Golgin subfamily A member 7 (GOLGA7), Homo sapiens (entries 1 to 221 of 443)

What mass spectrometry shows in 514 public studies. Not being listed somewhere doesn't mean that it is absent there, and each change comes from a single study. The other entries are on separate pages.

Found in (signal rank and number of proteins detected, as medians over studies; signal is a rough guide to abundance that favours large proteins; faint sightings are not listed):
iPSC-derived midbrain progenitor cells  rank 1200 of 6700 (1 study)
Ewing sarcoma cells  rank 1500 of 7300 (1 study)
OVCAR-8 cells  rank 1400 of 6000 (1 study)
bronchoalveolar lavage fluid  rank 1300 of 4600 (1 study)
blood  rank 1200 of 3400 (1 study)
IMR-90 cells  rank 1700 of 7500 (1 study)
lung tumor  rank 1700 of 6800 (2 studies, 1700 to 1800)
Flp-In 293 cells  rank 1900 of 7700 (1 study)
sputum  rank 1100 of 2600 (1 study)
cholangiocytes  rank 1900 of 7500 (1 study)
iPSC-derived dopaminergic neurons  rank 2100 of 8800 (1 study)
COR-L24 cells  rank 2100 of 8500 (1 study)
stem cell-derived islets  rank 1600 of 4700 (1 study)
N/TERT-1 keratinocytes  rank 2000 of 6900 (1 study)
infected red blood cells (Plasmodium falciparum with Homo sapiens)  rank 1100 of 1900 (1 study)
proximal tubular epithelial cells  rank 2000 of 6400 (1 study)
skeletal muscle fibers  rank 1400 of 3200 (1 study)
HMC3 cells  rank 2300 of 8100 (2 studies, 1300 to 3400)
valve interstitial cells  rank 2300 of 7600 (1 study)
MEG-01 cells  rank 2300 of 7300 (2 studies, 1800 to 2900)
temporal artery  rank 1800 of 4200 (1 study)
iPSC-derived macrophages  rank 2400 of 7200 (2 studies, 2300 to 2400)
HFE145 cells  rank 1400 of 2400 (1 study)
CD4+ T cells  rank 2500 of 7700 (2 studies, 2100 to 3000)
skin organoid epidermis  rank 2400 of 7100 (1 study)
articular chondrocytes  rank 2400 of 7200 (1 study)
H441 cells  rank 2500 of 7700 (2 studies, 2200 to 2900)
blood neutrophils  rank 1800 of 3900 (8 studies, middle half 1500 to 2000)
bile duct  rank 2000 of 4600 (1 study)
H1299 cells  rank 2600 of 7500 (2 studies, 2300 to 2800)
A549-ACE2 cells  rank 2300 of 6300 (1 study)
MelJuSo cells  rank 2400 of 6700 (1 study)
EGI-1 cells  rank 2300 of 5800 (1 study)
teratoma  rank 1700 of 3400 (1 study)
brain organoids (Homo sapiens with Oropouche virus)  rank 2200 of 5200 (1 study)
neutrophils  rank 1700 of 3100 (4 studies, 1300 to 2000)
occipital artery  rank 2000 of 4200 (1 study)
Huh7 cells  rank 2600 of 7400 (9 studies, middle half 2100 to 3500)
gingival crevicular fluid (Homo sapiens with microbial community)  rank 1500 of 2500 (1 study)
CHME3 cells  rank 1900 of 3800 (1 study)
SW1463 cells  rank 2900 of 8600 (1 study)
JHOC-5 cells  rank 2600 of 6900 (2 studies, 2500 to 2600)
keratinocytes  rank 2200 of 4900 (1 study)
brainstem  rank 2000 of 4000 (1 study)
SK-OV-3 cells  rank 2200 of 4900 (2 studies, 2000 to 2400)
cerebral organoids  rank 2800 of 7500 (3 studies, 2400 to 3400)
skin  rank 1900 of 3400 (1 study)
temporal cortex  rank 2200 of 4800 (2 studies, 2100 to 2300)
SCC-25 cells  rank 1800 of 3300 (1 study)
placenta barrier model  rank 2700 of 7000 (1 study)
cerebral cortex  rank 2400 of 5500 (4 studies, 2200 to 3800)
liver  rank 2300 of 5100 (4 studies, 1500 to 3600)
Huh7 cells (Homo sapiens with MERS coronavirus)  rank 2700 of 6900 (1 study)
NCI-H660 cells  rank 3100 of 9500 (1 study)
CaOV3 cells  rank 2300 of 5000 (1 study)
substantia nigra  rank 2300 of 5000 (2 studies, 1400 to 3300)
SNU-387 cells  rank 2600 of 6300 (2 studies)
kidney  rank 2500 of 5400 (2 studies, 2000 to 3000)
telencephalic organoids  rank 2600 of 5900 (1 study)
BE(2)-C cells  rank 2900 of 7400 (1 study)
A431 cells  rank 3000 of 7900 (3 studies, 2300 to 3600)
hepatocyte-like cells  rank 2000 of 3300 (1 study)
MV4-11 cells  rank 2900 of 7000 (4 studies, 2000 to 4100)
KYSE-270 cells  rank 3200 of 8300 (1 study)
CD4+ CAR-T cells  rank 2500 of 5100 (1 study)
RD cells (Homo sapiens with Enterovirus A71)  rank 1800 of 2600 (1 study)
white matter  rank 2400 of 4700 (2 studies, 1400 to 3400)
DAOY cells  rank 2900 of 7000 (1 study)
cerebellum  rank 1900 of 2900 (1 study)
A549-ACE2 cells (Homo sapiens with Severe acute respiratory syndrome coronavirus 2)  rank 2600 of 5500 (2 studies, 2300 to 3000)
LPS141 cells  rank 3200 of 8200 (1 study)
iPSC-derived neurons  rank 3000 of 7400 (2 studies, 2000 to 4100)
MIA PaCa-2 cells  rank 2900 of 6800 (5 studies, 1400 to 4400)
dermal fibroblasts  rank 2700 of 5800 (6 studies, 2600 to 3800)
LNCaP cells  rank 3200 of 7700 (2 studies, 3000 to 3300)
CD8+ T cells  rank 1900 of 2900 (1 study)
granulosa cells  rank 2400 of 4600 (3 studies, 1800 to 2700)
PC-3 cells  rank 3000 of 6900 (3 studies, 2300 to 3200)
BT-549 cells  rank 2800 of 5900 (4 studies, 1300 to 3500)
SK-N-BE(2) cells  rank 3100 of 7600 (1 study)
NIH:OVCAR-3 cells  rank 2500 of 4900 (1 study)
iPSC-derived midbrain dopaminergic neurons  rank 3000 of 6800 (2 studies, 2100 to 3900)
SW480 cells  rank 3100 of 7400 (6 studies, 1900 to 4900)
germinal vesicle oocytes  rank 2900 of 6000 (1 study)
LX-2 cells  rank 3200 of 7300 (2 studies, 2800 to 3500)
Hs 578T cells  rank 2800 of 5800 (1 study)
induced neurons  rank 3300 of 7600 (3 studies, 3000 to 3700)
leukemic stem/progenitor cells  rank 3300 of 7800 (1 study)
T-REx-293 cells  rank 3500 of 8900 (1 study)
HEK293 Flp-In cells  rank 3400 of 8400 (1 study)
PSN1 cells  rank 3500 of 8900 (1 study)
OV231 cells  rank 3200 of 7200 (1 study)
NCI-H1568 cells  rank 3200 of 7200 (1 study)
rectal cancer  rank 2400 of 4000 (1 study)
SW620 cells  rank 3100 of 6800 (3 studies, 3000 to 4300)
astrocytes (Homo sapiens with Human immunodeficiency virus 1 with Severe acute respiratory syndrome coronavirus 2)  rank 2900 of 5600 (1 study)
soleus muscle  rank 2900 of 5800 (1 study)
skeletal muscle myotubes  rank 2200 of 3300 (1 study)
stratum corneum  rank 2300 of 3500 (1 study)
BLM cells  rank 3400 of 7700 (1 study)
T cells  rank 2800 of 5400 (1 study)
thoracic aorta  rank 3200 of 6800 (1 study)
astrocytes (Homo sapiens with Severe acute respiratory syndrome coronavirus 2)  rank 2900 of 5600 (1 study)
H460 cells  rank 3100 of 6500 (1 study)
GP2d cells  rank 3200 of 6700 (1 study)
colon goblet cells  rank 3200 of 6800 (1 study)
left ventricle  rank 3200 of 6700 (2 studies, 1500 to 4800)
HEK293T cells  rank 3200 of 6800 (14 studies, middle half 2900 to 3900)
MCF7 and T47D cells  rank 3400 of 7400 (1 study)
A673 cells  rank 3100 of 6300 (1 study)
WM239A cells  rank 3300 of 7200 (1 study)
craniopharyngioma  rank 2900 of 5300 (1 study)
MCF10A cells  rank 3300 of 7200 (5 studies, 2300 to 5000)
patient-derived tumoroids  rank 3200 of 6600 (1 study)
neural stem cells  rank 3600 of 8400 (2 studies, 3200 to 4100)
foreskin fibroblasts  rank 3400 of 7200 (1 study)
premotor cortex  rank 2400 of 3700 (1 study)
ChiPS4 cells  rank 2500 of 3900 (1 study)
coronary artery endothelial cells  rank 2800 of 4800 (1 study)
lentoid bodies  rank 3700 of 8700 (1 study)
HepG2 cells  rank 3500 of 7700 (10 studies, middle half 3000 to 3800)
MM.1S cells  rank 3300 of 6800 (2 studies, 1500 to 5100)
KURAMOCHI cells  rank 2900 of 5100 (1 study)
carotid atherosclerotic plaque  rank 2700 of 4400 (1 study)
Huh7 cells (Homo sapiens with Severe acute respiratory syndrome coronavirus 2)  rank 3500 of 7600 (1 study)
skin fibroblasts  rank 3100 of 5700 (3 studies, 3000 to 5300)
LS174T cells  rank 3200 of 6000 (1 study)
breast  rank 3500 of 7300 (1 study)
Huh7 cells (Homo sapiens with SARS coronavirus)  rank 3300 of 6500 (1 study)
astrocytes  rank 3100 of 5600 (1 study)
MDA-MB-468 cells  rank 4300 of 11000 (1 study)
iPSC-derived cardiomyocytes  rank 3300 of 6500 (3 studies, 2800 to 4300)
skin tumor  rank 3300 of 6500 (1 study)
NCI-H1975 cells  rank 3700 of 7900 (1 study)
22Rv1 cells  rank 3400 of 6700 (3 studies, 1900 to 4400)
RKO cells  rank 3300 of 6500 (4 studies, 1900 to 3800)
Jurkat cells  rank 3600 of 7500 (7 studies, 970 to 4900)
pancreatic islets  rank 2800 of 4700 (1 study)
BeWo b30 cells  rank 2600 of 4000 (1 study)
iPSC-derived microglia  rank 3400 of 6700 (2 studies, 2600 to 4200)
HaCaT cells  rank 3800 of 8400 (3 studies, 1200 to 5900)
cardiac fibroblasts  rank 2600 of 3900 (1 study)
THP-1 cells  rank 3300 of 6000 (7 studies, 1400 to 3800)
Ishikawa cells  rank 3500 of 6800 (1 study)
A549 cells (Homo sapiens with Influenza A virus)  rank 3900 of 8600 (3 studies, 3700 to 4000)
RPTEC/TERT1 cells  rank 2700 of 4000 (1 study)
LS1034 cells  rank 3700 of 7900 (1 study)
A549 cells  rank 3600 of 7300 (16 studies, middle half 3000 to 4000)
A549-hACE2 cells (Homo sapiens with Severe acute respiratory syndrome coronavirus 2)  rank 3500 of 6700 (1 study)
glioblastoma cells  rank 3600 of 7200 (3 studies, 3500 to 4800)
K562 cells  rank 3600 of 7100 (13 studies, middle half 3000 to 3900)
fibroblasts  rank 3700 of 7500 (2 studies, 2500 to 4900)
U2OS cells  rank 3700 of 7600 (5 studies, 2400 to 5200)
HAP1 cells  rank 3700 of 7600 (5 studies, 2800 to 4700)
kidney cortex  rank 3400 of 6200 (1 study)
SKOV3-IP1 cells  rank 3400 of 6300 (1 study)
KM12SM cells  rank 3500 of 6700 (1 study)
colorectal tumor  rank 3900 of 8000 (2 studies, 3400 to 4400)
HT-1080 cells  rank 3900 of 8200 (3 studies, 3200 to 4100)
mobilized peripheral blood CD34+ cells  rank 4000 of 8300 (1 study)
pancreatic stellate cells  rank 2800 of 4200 (1 study)
LS180 cells  rank 4500 of 11000 (1 study)
HSMM-C3 cells  rank 2800 of 4100 (1 study)
PEO1 cells  rank 3500 of 6300 (1 study)
pericytes (Homo sapiens with Human immunodeficiency virus 1 with Severe acute respiratory syndrome coronavirus 2)  rank 3500 of 6500 (1 study)
CD8+ CAR-T cells  rank 3500 of 6400 (1 study)
A549-hACE2 cells  rank 3600 of 6700 (1 study)
skull  rank 3100 of 5100 (1 study)
HCT-15 cells  rank 3400 of 5900 (2 studies, 3300 to 3500)
pericytes (Homo sapiens with Severe acute respiratory syndrome coronavirus 2)  rank 3600 of 6500 (1 study)
HCT116 cells  rank 3600 of 6700 (15 studies, middle half 3500 to 4200)
HEK293 cells  rank 3800 of 7600 (16 studies, middle half 3600 to 4300)
kidney tubular epithelial cells  rank 4200 of 9200 (1 study)
pancreatic duct-like organoids  rank 2900 of 4200 (1 study)
OVCAR-3 cells  rank 4100 of 8700 (2 studies, 3800 to 4400)
embryonic stem cells  rank 4000 of 8100 (4 studies, 2600 to 5800)
U937 cells  rank 3300 of 5400 (2 studies, 2500 to 4000)
A549-ACE2 cells (Homo sapiens with Severe acute respiratory syndrome-related coronavirus)  rank 3100 of 4800 (1 study)
monocyte-derived macrophages  rank 3400 of 5900 (3 studies, 3200 to 3800)
induced pluripotent stem cells  rank 4000 of 7900 (8 studies, middle half 3300 to 4200)
Caco-2 cells  rank 3800 of 7400 (1 study)
colon organoids  rank 3900 of 7500 (1 study)
trophectoderm-like cells  rank 4200 of 8600 (1 study)
transplanted colon organoids  rank 3100 of 4700 (1 study)
gingival fibroblasts (Homo sapiens with Human alphaherpesvirus 1)  rank 3200 of 5200 (1 study)
Ramos cells  rank 3700 of 6800 (1 study)
ARPE-19 cells  rank 4100 of 8300 (1 study)
frontal cortex  rank 3300 of 5500 (2 studies, 2700 to 4000)
cardiac organoids  rank 3200 of 5000 (2 studies, 2300 to 4100)
DLD-1 cells  rank 4400 of 9300 (2 studies, 3700 to 5000)
NCI-H2030 cells  rank 4000 of 7900 (1 study)
hTERT RPE-1 cells  rank 4000 of 7800 (2 studies)
SaOS-2 cells  rank 3800 of 7000 (1 study)
SU.86.86 cells  rank 4000 of 7900 (1 study)
colorectal adenoma  rank 3600 of 6300 (2 studies, 3200 to 4000)
T-ALL cells  rank 3900 of 7500 (1 study)
prefrontal cortex  rank 4200 of 8500 (1 study)
Flp-In T-REx 293 cells  rank 4100 of 8300 (1 study)
EBC-1 cells  rank 3800 of 7100 (1 study)
SK-MEL-28 cells  rank 4800 of 11000 (1 study)
AC16 cells  rank 3700 of 6500 (2 studies, 3600 to 3800)
OECM-1 cells  rank 3800 of 6700 (1 study)
vertebra  rank 3500 of 5700 (1 study)
Calu-3 cells  rank 4000 of 7400 (2 studies, 3800 to 4200)
T47D cells  rank 3700 of 6400 (2 studies, 3100 to 4300)
SNU-C5 cells (Homo sapiens with Escherichia coli)  rank 4400 of 9100 (1 study)
MFM223 and MDA-MB-231 cells  rank 3900 of 6900 (1 study)
Caco-2 cells (Homo sapiens with Severe acute respiratory syndrome coronavirus 2)  rank 3700 of 6300 (2 studies, 3600 to 3800)
Merkel cell carcinoma xenograft tumor (Homo sapiens with Mus musculus)  rank 4800 of 11000 (1 study)
sperm  rank 3800 of 6800 (2 studies, 2900 to 4800)
Calu-3 cells (Homo sapiens with Severe acute respiratory syndrome coronavirus 2)  rank 4000 of 7400 (3 studies, 4000 to 4200)
293T cells (Homo sapiens with Severe acute respiratory syndrome coronavirus 2)  rank 4100 of 7600 (1 study)
A549 cells (Homo sapiens with Simian adenovirus Y25 with Severe acute respiratory syndrome coronavirus 2)  rank 3700 of 6400 (1 study)
brain  rank 3300 of 5100 (3 studies, 1200 to 3500)
SNU-C5 cells  rank 4200 of 8000 (1 study)
U1 cells (Homo sapiens with Human immunodeficiency virus 1)  rank 3800 of 6400 (1 study)
293T cells  rank 4100 of 7600 (1 study)
umbilical vein endothelial cells  rank 3800 of 6500 (1 study)
TT cells  rank 4200 of 8100 (1 study)
SK-N-BE(2)-C cells  rank 3200 of 4700 (1 study)
bone marrow mesenchymal stromal cells  rank 3600 of 5800 (1 study)